## SE 28:1_18:1

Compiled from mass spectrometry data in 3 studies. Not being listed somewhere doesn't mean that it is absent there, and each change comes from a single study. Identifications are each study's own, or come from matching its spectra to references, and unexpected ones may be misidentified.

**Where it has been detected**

• head (Drosophila melanogaster)	1 study
• blood plasma (Mus musculus)	1 study

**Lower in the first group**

• lauric acid-rich diet vs normal chow, both with vehicle, in plasma of female mice with experimental autoimmune encephalomyelitis: 6.4x (n=9)